# Effect of 25 weeks of tetracosactide infusion on Beagle dog plasma phospholipids

Tetracosactide is the biologically active 1–24 fragment of ACTH. Given continuously, it keeps the adrenal cortex secreting cortisol and models endogenous hypercortisolism such as Cushing's syndrome. Beagle dogs received it for 25 weeks from subcutaneous osmotic pumps that were replaced monthly, at a gradually increasing dose. Fasted plasma phospholipids, cholesteryl esters and diacylglycerols were measured before and at the end of the infusion.

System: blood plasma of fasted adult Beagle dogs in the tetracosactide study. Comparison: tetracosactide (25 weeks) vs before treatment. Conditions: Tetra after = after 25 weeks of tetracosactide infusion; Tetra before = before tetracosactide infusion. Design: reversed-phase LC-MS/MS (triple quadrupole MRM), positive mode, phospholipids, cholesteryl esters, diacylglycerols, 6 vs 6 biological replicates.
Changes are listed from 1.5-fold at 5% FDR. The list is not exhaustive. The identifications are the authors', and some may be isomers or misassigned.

Of 154 compounds compared, 12 were higher and 53 lower in “Tetra after” than in “Tetra before”.

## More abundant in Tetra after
compound	factor	consistent_replicates
DG 18:0_18:2	3.9x	6/6
PI 38:2	3.3x	6/6
LPC 20:3	2.4x	6/6
DG 18:1_18:2	2.2x	5/6
PE P-18:0/18:2	1.9x	6/6
PI 38:3	1.8x	5/6
LPC 18:2	1.7x	6/6
PC 35:3	1.7x	6/6
LPE 18:2	1.7x	6/6
PC 38:3	1.7x	6/6
PC 33:2	1.6x	6/6
LPC 18:3	1.6x	6/6

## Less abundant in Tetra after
molecule	factor	consistent_replicates
PC P-34:1	3.3x	6/6
PC P-30:0	3.1x	6/6
PC 40:4	2.9x	6/6
PC 39:5	2.5x	6/6
CE 22:5	2.5x	6/6
PC P-34:3	2.4x	6/6
PC P-34:2	2.4x	6/6
PC P-36:4	2.4x	6/6
LPC 19:0	2.3x	6/6
PE O-18:1_20:3	2.3x	6/6
PC P-32:1	2.3x	6/6
PI 38:5	2.3x	6/6
CE 20:4	2.3x	6/6
CE 22:6	2.2x	6/6
PC O-36:4	2.2x	6/6
LPC O-20:0	2.2x	6/6
PC O-40:5	2.2x	6/6
PC O-36:5	2.1x	6/6
PC 37:4	2.1x	6/6
PC 40:6	2.1x	6/6
CE 22:4	2.1x	6/6
PC O-32:2	2x	6/6
LPC O-20:1	2x	6/6
PC P-38:5	2x	6/6
PC O-38:5	2x	6/6
LPC O-16:0	1.9x	6/6
PC P-36:2	1.9x	6/6
PC O-38:4	1.9x	6/6
PC 38:5	1.9x	6/6
PC 39:6	1.9x	5/6
PC P-32:0	1.9x	6/6
PC O-32:0	1.8x	6/6
PC O-34:1	1.8x	6/6
PC P-36:5	1.8x	6/6
PC O-38:6	1.8x	6/6
PC O-32:1	1.8x	6/6
LPC 22:5	1.7x	6/6
PC O-34:2	1.7x	6/6
PI 40:5	1.7x	6/6
PC O-40:6	1.7x	6/6
PC 40:8	1.7x	6/6
LPC 22:0	1.7x	6/6
LPC 24:0	1.7x	6/6
PC O-34:3	1.7x	6/6
PC 40:5	1.7x	6/6
PC 38:4	1.6x	6/6
LPC O-18:1	1.6x	6/6
LPC 20:4	1.6x	6/6
PI 36:4	1.6x	6/6
PC P-38:6	1.6x	6/6
PI 38:4	1.6x	6/6
LPC O-18:0	1.6x	5/6
PC P-38:4	1.5x	5/6

Ether-linked and plasmalogen PCs and LPCs make up much of the decrease, together with polyunsaturated cholesteryl esters (CE 20:4, 22:4, 22:5 and 22:6). Several linoleate-containing species rise, notably DG 18:0_18:2, DG 18:1_18:2, LPC 18:2 and LPE 18:2, although some linoleate-bearing plasmalogens such as PC P-34:2 fall. The dogs were about six months older at the second sampling, and there was no untreated group followed over the same period.